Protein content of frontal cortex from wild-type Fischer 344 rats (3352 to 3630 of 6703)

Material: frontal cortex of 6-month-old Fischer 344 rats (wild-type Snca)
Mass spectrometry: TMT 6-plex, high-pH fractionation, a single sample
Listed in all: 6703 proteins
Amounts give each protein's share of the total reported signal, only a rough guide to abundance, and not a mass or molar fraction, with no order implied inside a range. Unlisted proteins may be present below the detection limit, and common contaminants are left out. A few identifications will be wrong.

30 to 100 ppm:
Abcc1 (Multidrug resistance-associated protein 1) [Q8CG09]; Abhd11 (sn-1-specific diacylglycerol lipase ABHD11) [D3ZXK4]; Abtb3 (Ankyrin repeat- and BTB/POZ domain-containing protein 3) [D4AC89]; Acad10 (Acyl-CoA dehydrogenase family, member 10) [B5DEF6]; Adam10 (Disintegrin and metalloproteinase domain-containing protein 10) [Q10743]; Adgrb3 (Adhesion G protein-coupled receptor B3) [D4A831]; Adgrl2 (Adhesion G protein-coupled receptor L2) [O88923]; Adprs (ADP-ribosylhydrolase ARH3) [B0K017]; Agpat5 [G3V965]; Aida (Axin interactor, dorsalization-associated protein) [B1WBV1]; Akap6 (A-kinase anchor protein 6) [Q9WVC7]; Ankrd28 (Ankyrin repeat domain 28) [F1M400]; Ap3b1 (AP-3 complex subunit beta) [D3ZIF5]; Apbb1ip (Amyloid beta A4 precursor protein-binding family B member 1-interacting protein) [D3ZDZ1]; Apod (Apolipoprotein D) [P23593]; Arhgap12 (Rho GTPase-activating protein 12) [A0A0G2K1Z2]; Arhgap20 (Rho GTPase-activating protein 20) [Q6REY9]; Arl6ip1 (ADP-ribosylation factor like GTPase 6 interacting protein 1) [Q7TMZ5]; Arsb (Arylsulfatase B) [P50430]; Arvcf (Splicing regulator ARVCF) [B4F7F3]; Ascl3 (TMEM9 domain family, member B) [F1LQ83]; Astn2 (Astrotactin-2) [A0A096MK06]; Atp5f1d (ATP synthase F(1) complex subunit delta, mitochondrial) [P35434]; B3glct (Beta-1,3-glucosyltransferase) [A0A0G2JUT7]; Babam1 (BRISC and BRCA1-A complex member 1) [Q5XIJ6].
Bag2 (BAG family molecular chaperone regulator 2) [B0BN74]; Banf1 (Barrier-to-autointegration factor) [Q9R1T1]; Borcs6 (BLOC-1-related complex subunit 6) [Q66H43]; Brk1 (Protein BRICK1) [D3ZUP5]; Btbd17 (BTB domain containing 17) [D4A8L9]; Ca3 (Carbonic anhydrase 3) [P14141]; Cacnb1 (Voltage-dependent L-type calcium channel subunit beta-1) [P54283]; Cacng8 (Voltage-dependent calcium channel gamma-8 subunit) [Q8VHW5]; Capn7 (Calpain-7) [Q499T5]; Carmil2 (Capping protein regulator and myosin 1 linker 2) [D3ZC15]; Cav1 (Caveolin-1) [P41350]; Ccdc47 (PAT complex subunit CCDC47) [Q5U2X6]; Cdc37l1 (Hsp90 co-chaperone Cdc37-like 1) [Q5XIC3]; Cdc5l (Cell division cycle 5-like protein) [O08837]; Cfap418 (Cilia- and flagella-associated protein 418) [Q6AY71]; Chat (Choline O-acetyltransferase) [P32738]; Chmp1a (Charged multivesicular body protein 1A) [D4AE79]; Ciapin1 (Anamorsin) [Q5XID1]; Cldn12 (Claudin) [D4A8Y0]; Cmbl (Carboxymethylenebutenolidase homolog) [Q7TP52]; Cnbp (CCHC-type zinc finger nucleic acid binding protein) [P62634]; Cnr1 (Cannabinoid receptor 1) [P20272]; Cog8 [B5DF86]; Cops8 (COP9 signalosome complex subunit 8) [Q6P4Z9]; Cox7a2 (Cytochrome c oxidase subunit 7A2, mitochondrial) [P35171].
Cpne8 (Copine-8) [B5DEX3]; Cpne9 (Copine-9) [Q5BJS7]; Cpped1 (Serine/threonine-protein phosphatase CPPED1) [Q66H71]; Cpsf6 (Cleavage and polyadenylation specificity factor subunit 6) [D3ZPL1]; Crabp1 (Cellular retinoic acid-binding protein 1) [P62966]; Creb1 (Cyclic AMP-responsive element-binding protein 1) [P15337]; Csnk1e (non-specific serine/threonine protein kinase) [Q9JJ76]; Ctsa [Q6AYS3]; Cyb5b (Cytochrome b5 type B) [P04166]; Cyp7b1 (25-hydroxycholesterol 7-alpha-hydroxylase) [Q63688]; Dad1 (Dolichyl-diphosphooligosaccharide--protein glycosyltransferase subunit DAD1) [P61805]; Dcun1d2 (DCN1-like protein) [D4AD48]; Ddx46 (Probable ATP-dependent RNA helicase DDX46) [Q62780]; Dennd1a (DENN domain containing 1A) [F1M241]; Dglucy (D-glutamate cyclase, mitochondrial) [D4A9W3]; Dhtkd1 (2-oxoadipate dehydrogenase complex component E1) [Q4KLP0]; Dnajc2 (DnaJ homolog subfamily C member 2) [Q7TQ20]; Dop1a (DOP1 leucine zipper like protein A) [D4A0Y2]; Efnb1 (Ephrin-B1) [P52796]; Egfr (Receptor protein-tyrosine kinase) [Q9QX70]; Eif2b2 (Translation initiation factor eIF2B subunit beta) [Q62818]; Eif3g (Eukaryotic translation initiation factor 3 subunit G) [Q5RK09]; Eif4e2 (Eukaryotic translation initiation factor 4E type 2) [A0A0U1RRU1]; Eml6 (EMAP like 6) [D3ZQR6]; Enpp1 (Ectonucleotide pyrophosphatase/phosphodiesterase family member 1) [Q924C3].
Ephx1 (Epoxide hydrolase 1) [P07687]; Eps8 (Epidermal growth factor receptor kinase substrate 8) [F1M3L7]; Ercc6l (DNA excision repair protein ERCC-6-like) [D4A0G9]; Ermp1 (Endoplasmic reticulum metallopeptidase 1) [Q6UPR8]; Fam162a (Protein FAM162A) [Q4QQV3]; Fam171a1 (Family with sequence similarity 171, member A1) [D4A7Y4]; Fam210a (Protein FAM210A) [Q5XIJ4]; Fetub (Fetuin-B) [Q9QX79]; Fgf14 (Fibroblast growth factor 14) [Q8R5L7]; Fgfr1op2 (FGFR1 oncogene partner 2 homolog) [Q6TA25]; Fggy (FGGY carbohydrate kinase domain-containing protein) [F1LSP9]; Fhip1b (FHF complex subunit HOOK-interacting protein 1B) [Q66H54]; Fhod3 (Formin homology 2 domain containing 3) [A0A1W2Q6D5]; Fip1l1 (Pre-mRNA 3'-end-processing factor FIP1) [Q5U317]; Fkbp2 (Peptidyl-prolyl cis-trans isomerase) [D3ZZR9]; Fmn1 (Formin 1) [D4A7C2]; Fn3k (protein-ribulosamine 3-kinase) [D3ZZU8]; Foxred1 (FAD-dependent oxidoreductase domain-containing protein 1) [D3ZEH2]; Fuca1 (Tissue alpha-L-fucosidase) [P17164]; Fundc2 (FUN14 domain-containing protein 2) [D3ZAQ0]; Fxn (Frataxin, mitochondrial) [D3ZYW7]; Gabra2 (Gamma-aminobutyric acid receptor subunit alpha-2) [P23576]; Gabra5 (Gamma-aminobutyric acid receptor subunit alpha-5) [P19969]; Galm (Galactose mutarotase) [Q66HG4]; Gfer (FAD-linked sulfhydryl oxidase ALR) [Q63042].
Gfm2 (Ribosome-releasing factor 2, mitochondrial) [Q5BJP6]; Ggh (Gamma-glutamyl hydrolase) [Q62867]; Gls2 (Glutaminase liver isoform, mitochondrial) [P28492]; Gmpr2 (GMP reductase) [A0A0G2JX25]; Golga5 (Golgin subfamily A member 5) [Q3ZU82]; Gpc6 (Glypican 6) [A0A096MJY1]; Gpsm1 (G-protein-signaling modulator 1) [Q9R080]; Grwd1 (Glutamate-rich WD repeat-containing protein 1) [Q5XI13]; Gsg1l (Germ cell-specific gene 1-like protein) [D3ZK93]; Gtf2f2 (General transcription factor IIF subunit 2) [Q01750]; H2afy2 (Core histone macro-H2A) [B1WC28]; Hdac6 (Protein deacetylase HDAC6) [A0A1L5YJQ7]; Hmga1 (High mobility group protein HMG-I/HMG-Y) [Q8K585]; Hnrnpul1 (Heterogeneous nuclear ribonucleoprotein U-like 1) [D4A962]; Hspbp1 (Hsp70-binding protein 1) [Q6IMX7]; Hspg2 (Heparan sulfate proteoglycan 2) [F1LTJ5]; Hyi (Hydroxypyruvate isomerase) [F1LZJ4]; Igsf1 (Immunoglobulin superfamily member 1) [Q925N6]; Il6st (Interleukin-6 receptor subunit beta) [P40190]; Inpp5b (Type II inositol 1,4,5-trisphosphate 5-phosphatase) [D4A2N2]; Ipo11 [M0R8E8]; Isca1 (Iron-sulfur cluster assembly 1 homolog, mitochondrial) [Q80W96]; Isoc1 (Isochorismatase domain-containing protein 1) [Q6I7R3]; Itih1 (Inter-alpha-trypsin inhibitor heavy chain H1) [B2RYM3]; Jam2 (Junctional adhesion molecule B) [Q3MHC0].
Kank2 (KN motif and ankyrin repeat domain-containing protein 2) [D3ZD05]; Kcnb2 (Potassium voltage-gated channel subfamily B member 2) [Q63099]; Kifap3 (Kinesin-associated protein 3) [D3ZWA5]; Lama2 (Laminin subunit alpha 2) [F1M614]; Lamp5 (Lysosome-associated membrane glycoprotein 5) [Q5PPI4]; Larp4b (La ribonucleoprotein 4B) [A0A0G2K4I2]; Lemd3 (Inner nuclear membrane protein Man1) [F1LWZ8]; Limk2 (LIM domain kinase 2) [P53670]; Lrba (Lipopolysaccharide-responsive and beige-like anchor protein) [A0A0G2JYR4]; Lrch2 (Leucine rich repeats and calponin homology domain containing 2) [D4A456]; Lrsam1 (Leucine rich repeat and sterile alpha motif containing 1) [D3ZI42]; Lzic (Protein LZIC) [Q5PQN7]; M0RBS7; Maip1 (m-AAA protease-interacting protein 1, mitochondrial) [Q6AY04]; Manba (Beta-mannosidase) [Q4FZV0]; Mboat7 (Leukocyte receptor cluster member 4) [G3V7N6]; Memo1 (Protein MEMO1) [Q4QQR9]; Miga2 (Mitoguardin 2) [A0A0G2KAE6]; Mlc1 (Modulator of VRAC current 1) [D4ABB2]; Mrpl44 [Q4G067]; Mrpl58 (Mitochondrial ribosomal protein L58) [D3ZDP2]; Mrps17 [D3ZTR1]; Mrps23 (Small ribosomal subunit protein mS23) [D3ZIN7]; Msi2 (Musashi RNA-binding protein 2) [F1LWE6]; Msrb2 (Methionine-R-sulfoxide reductase B2, mitochondrial) [Q4FZX5].
Mt-co1 (Cytochrome c oxidase subunit 1) [P05503]; Mt-nd4 (NADH-ubiquinone oxidoreductase chain 4) [V9M0K5]; Mtm1 (Myotubularin) [Q6AXQ4]; Mtmr9 (Myotubularin-related protein) [Q8K3W5]; Nacad (NAC alpha domain containing) [F1M6E5]; Nckap1l (NCK associated protein 1 like) [D3Z8V4]; Ndufaf7 (Protein arginine methyltransferase NDUFAF7, mitochondrial) [Q5XI79]; Nedd8 (Ubiquitin-like protein NEDD8) [Q71UE8]; Nid1 (Nidogen 1) [F1LM84]; Nrbp1 (Nuclear receptor-binding protein) [Q3SWT7]; Nsun2 (tRNA (cytosine(34)-C(5))-methyltransferase) [D4A3S8]; Ntpcr (Nucleoside-triphosphatase, cancer-related) [D4A478]; Nubpl (Iron-sulfur cluster transfer protein NUBPL) [D3ZFQ3]; Nudt16 (U8 snoRNA-decapping enzyme) [G3V7P6]; Nup62 (Nuclear pore glycoprotein p62) [P17955]; Ociad2 (OCIA domain containing 2) [D4A4Q4]; Ogfod1 (Prolyl 3-hydroxylase OGFOD1) [D4ACB4]; Osbpl3 (Oxysterol-binding protein) [D3ZHZ3]; Osbpl9 (Oxysterol-binding protein) [F1LRE5]; Otulin (ubiquitinyl hydrolase 1) [B0BMY6]; P33monox (Putative monooxygenase p33MONOX) [Q5U2R6]; Pals1 (Protein PALS1) [B4F7E7]; Pde12 (2',5'-phosphodiesterase 12) [Q6AXQ5]; Pdlim5 (PDZ and LIM domain protein 5) [Q62920]; Pds5b (Sister chromatid cohesion protein PDS5 homolog B) [Q6TRW4].
Peli1 [D3ZSK3]; Pfdn2 (Prefoldin subunit 2) [B0BN18]; Phaf1 (Phagosome assembly factor 1) [O08654]; Plbd2 (Putative phospholipase B-like 2) [Q4QQW8]; Pld3 (5'-3' exonuclease PLD3) [Q5FVH2]; Plrg1 (Pleiotropic regulator 1) [Q9WUC8]; Ppfia1 (PTPRF interacting protein alpha 1) [D3ZZ81]; Ppm1b (Protein phosphatase 1B) [P35815]; Ppp1r12c (Protein phosphatase 1 regulatory subunit) [A0A0G2K4R1]; Ppp4r3b (Protein phosphatase 4, regulatory subunit 3B) [D3ZCR4]; Ppp6r2 (Protein phosphatase 6, regulatory subunit 2) [F1M6T6]; Prkab2 (5'-AMP-activated protein kinase subunit beta-2) [Q9QZH4]; Prpf31 (U4/U6 small nuclear ribonucleoprotein Prp31) [D3ZI68]; Prpf38b (Pre-mRNA-splicing factor 38B) [Q6AXY7]; Psmb8 (Proteasome subunit beta type-8) [P28064]; Psmd10 (26S proteasome non-ATPase regulatory subunit 10) [Q9Z2X3]; Psme3ip1 (NEFA-interacting nuclear protein NIP30) [Q6AY90]; Ptgs2 (Prostaglandin G/H synthase 2) [P35355]; Ptpdc1 [D4ACD9]; Ptprk (Protein-tyrosine-phosphatase) [A5I9F0]; Pycr2 (Pyrroline-5-carboxylate reductase 2) [Q6AY23]; Rab11fip2 (Rab11 family-interacting protein 2) [D3ZD48]; Rab15 (Ras-related protein Rab-15) [P35289]; Rab31 (Ras-related protein Rab-31) [Q6GQP4]; Rab6a (Ras-related protein Rab-6A) [Q9WVB1].
Rae1 (mRNA export factor) [Q3SWS8]; Ranbp6 (Ran-binding protein 6) [D4A634]; Ranbp9 (RAN binding protein 9) [F1LVV3]; Rbm25 (RNA binding motif protein 25) [F1LT30]; Rbm39 (RNA-binding protein 39) [Q5BJP4]; Rcn2 (Reticulocalbin-2) [Q62703]; Rfk [Q6AYA7]; RGD1302996 (Uncharacterized protein C6orf136 homolog) [Q6MG12]; RGD1563753 [D3ZQQ3]; Rgs17 (Regulator of G-protein signaling 17) [F1M0G0]; Rmc1 (Regulator of MON1-CCZ1 complex) [Q5PPI8]; Rmdn3 (Regulator of microtubule dynamics protein 3) [Q66H15]; Rnf141 (RING finger protein 141) [Q6IV57]; Rps28 (Small ribosomal subunit protein eS28) [P62859]; Rundc3a (RUN domain-containing protein 3A) [F1LRZ9]; S100b (Protein S100-B) [P04631]; Scrg1 (Scrapie-responsive protein 1) [Q9Z0K6]; Sez6l2 (Seizure 6-like protein 2) [D4A6P1]; Sh3rf1 (E3 ubiquitin-protein ligase SH3RF1) [Q71F54]; Slc13a5 (Na(+)/citrate cotransporter) [Q8CJ44]; Slc1a4 (Amino acid transporter) [A0A0F7R5I4]; Slc25a25 (Mitochondrial adenyl nucleotide antiporter SLC25A25) [Q8K3P6]; Slc7a8 (Large neutral amino acids transporter small subunit 2) [Q9WVR6]; Slc9a1 (Sodium/hydrogen exchanger 1) [P26431]; Slco1c1 (Solute carrier organic anion transporter family member 1C1) [Q9EPZ7].
Slitrk5 (SLIT and NTRK-like family, member 5) [M0R9U3]; Sltm (SAFB-like transcription modulator) [A0A0G2K904]; Smarcd1 (SWI/SNF related, matrix associated, actin dependent regulator of chromatin, subfamily d, member 1) [D3ZBS9]; Smpd2 (Sphingomyelin phosphodiesterase 2) [Q9ET64]; Smyd5 (Protein-lysine N-trimethyltransferase SMYD5) [D3ZII8]; Snx14 (Sorting nexin-14) [D3ZLX0]; Sorcs1 (Sortilin-related VPS10 domain containing receptor 1) [F1LUZ4]; Spcs3 (Signal peptidase complex subunit 3) [Q568Z4]; Spock2 (SPARC/osteonectin, cwcv and kazal like domains proteoglycan 2) [A0A0G2K946]; Spred3 (Sprouty-related, EVH1 domain containing 3) [A0A096MJ78]; Srp14 (Signal recognition particle 14 kDa protein) [B2RYW7]; Ssbp1 (Single-stranded DNA-binding protein, mitochondrial) [P28042]; St8sia3 (GD3 alpha 2,8-sialyltransferase) [P97877]; Stam2 (Signal transducing adapter molecule 2) [Q5XHY7]; Stat5a (Signal transducer and activator of transcription 5A) [Q62771]; Stk4 (Serine/threonine-protein kinase 4) [D4A648]; Stmn4 (Stathmin-4) [P63043]; Syt11 (Synaptotagmin-11) [O08835]; Tax1bp1 (Tax1-binding protein 1 homolog) [Q66HA4]; Tbc1d13 (TBC1 domain family member 13) [D4AEG7]; Tbck (TBC1 domain containing kinase) [A0A0G2K9Q0]; Tbrg4 (FAST kinase domain-containing protein 4) [Q5M9G9]; Tcea1 (Transcription elongation factor A protein 1) [Q4KLL0]; Tfb1m (Dimethyladenosine transferase 1, mitochondrial) [Q811P6]; Tgfb1i1 (Transforming growth factor beta-1-induced transcript 1 protein) [Q99PD6].
Tiam2 (TIAM Rac1 associated GEF 2) [D3ZMS5]; Tm9sf2 (Transmembrane 9 superfamily member 2) [Q66HG5]; Tmcc2 (Transmembrane and coiled-coil domain family 2) [D3ZE26]; Tmed10 (Transmembrane emp24 domain-containing protein 10) [Q63584]; Tmem177 (Transmembrane protein 177) [Q4KM93]; Tmem214 (Transmembrane protein 214) [A1L1L2]; Tmem230 (Transmembrane protein 230) [Q5BJP5]; Tmem68 (Transmembrane protein 68) [D3ZF19]; Tmlhe (Trimethyllysine dioxygenase, mitochondrial) [Q91ZW6]; Tmsb4x (Thymosin beta-4) [P62329]; Tnfaip8 (Tumor necrosis factor alpha-induced protein 8) [A0A0G2K2P3]; Trip4 (Activating signal cointegrator 1) [B5DEP5]; Trmt10c (tRNA methyltransferase 10 homolog C) [Q5U2R4]; Trpc6 (Transient receptor potential Ca2+ channel 6B) [Q99N77]; Ttc39b (Tetratricopeptide repeat protein 39B) [D3ZC96]; Tubb6 [Q4QQV0]; Ube2h (Ubiquitin-conjugating enzyme E2 H) [M0R4P9]; Ube2v2 (Ubiquitin-conjugating enzyme E2 variant 2) [Q7M767]; Ube2z (Ubiquitin-conjugating enzyme E2 Z) [Q3B7D1]; Ulk2 (non-specific serine/threonine protein kinase) [D3Z9J7]; Uqcc2 (Ubiquinol-cytochrome-c reductase complex assembly factor 2) [B5DFN3]; Urod (Uroporphyrinogen decarboxylase) [P32362]; Use1 (Vesicle transport protein USE1) [F1LQ22]; Usp13 (Ubiquitin carboxyl-terminal hydrolase) [D3ZDI9]; Usp4 (Ubiquitin carboxyl-terminal hydrolase 4) [B2GUZ1].
Washc4 (WASH complex subunit 4) [D4A7I6]; Ythdf2 (YTH domain-containing family protein) [B2GUU1]; Zfp483 [Q99PJ8]; Znf365 (Protein ZNF365) [Q5PQS2].